# PSMD7 (Proteasome 26S subunit, non-ATPase 7) in Equus caballus

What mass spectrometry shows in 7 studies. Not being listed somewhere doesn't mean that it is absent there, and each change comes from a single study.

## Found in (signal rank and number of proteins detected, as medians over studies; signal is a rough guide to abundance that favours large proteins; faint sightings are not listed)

• right ventricle: #920 of 4600 (1 study)
• superficial digital flexor tendon: #1000 of 4600 (1 study)
• articular cartilage: #860 of 3000 (1 study)
• left atrium: #910 of 3100 (3 studies, 550 to 1300)
• right atrium: #1200 of 3900 (2 studies, 920 to 1400)
• left ventricle: #1100 of 3600 (2 studies, 920 to 1300)
• common digital extensor tendon: #1200 of 3800 (1 study)
• deep digital flexor tendon: #1200 of 3900 (1 study)
• myofibroblasts: #1200 of 3200 (1 study)
• endometrium: #1100 of 2000 (1 study)